**Host proteins co-purifying with HA-tagged SARS-CoV-2 ORF8 in human A549 lung cells**

Human A549 lung adenocarcinoma cells were transduced with a lentivirus expressing the SARS-CoV-2 accessory protein ORF8 fused to an HA tag. ORF8 was pulled down with anti-HA beads and compared with pull-downs of unrelated HA-tagged control proteins. ORF8 carries a signal peptide, so it enters the endoplasmic reticulum and can be secreted.

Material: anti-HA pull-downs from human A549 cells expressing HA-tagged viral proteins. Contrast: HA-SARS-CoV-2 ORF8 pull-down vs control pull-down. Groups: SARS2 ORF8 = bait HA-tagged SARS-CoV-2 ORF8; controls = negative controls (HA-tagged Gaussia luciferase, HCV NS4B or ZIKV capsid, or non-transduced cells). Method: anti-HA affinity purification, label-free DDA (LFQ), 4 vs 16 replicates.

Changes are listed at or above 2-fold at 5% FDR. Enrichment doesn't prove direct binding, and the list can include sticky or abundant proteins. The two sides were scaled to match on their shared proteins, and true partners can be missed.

Of 2173 proteins tested, 17 were enriched.

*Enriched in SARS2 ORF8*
gene name,protein,factor,same direction in
PDIA3,Protein disulfide-isomerase A3,16×,4/4
CLU,Clusterin,15×,4/4
TSKU,Tsukushi,12×,4/4
B4GALT4,"Beta-1,4-galactosyltransferase 4",12×,4/4
TGFBI,Transforming growth factor-beta-induced protein ig-h3,11×,4/4
PLAU,Urokinase-type plasminogen activator,6.1×,4/4
HSPA6/HSPA7,Heat shock 70 kDa protein 6,4×,4/4
GNL3,Guanine nucleotide-binding protein-like 3,2.6×,4/4

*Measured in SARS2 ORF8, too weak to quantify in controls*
symbol,name,replicates detected
IGFBP3,Insulin-like growth factor-binding protein 3,4/4
GCNT3,"Beta-1,3-galactosyl-O-glycosyl-glycoprotein beta-1,6-N-acetylglucosaminyltransferase 3",4/4
LTBP1,Latent-transforming growth factor beta-binding protein 1,4/4
CXCL5,C-X-C motif chemokine 5,4/4
ARSL,Arylsulfatase L,4/4
IGFBP4,Insulin-like growth factor-binding protein 4,4/4
TGFB2,Transforming growth factor beta-2 proprotein,4/4
PROS1,Vitamin K-dependent protein S,4/4
SPINT2,Kunitz-type protease inhibitor 2,4/4

The partners are mostly proteins that pass through the secretory pathway, such as the ER folding enzyme PDIA3 and secreted factors including clusterin, IGFBP3, IGFBP4, LTBP1, TGFB2 and TGFBI. Some of them, clusterin and tsukushi for example, are also enriched with other viral membrane proteins, so they may reflect shared passage through the ER rather than binding to ORF8 alone.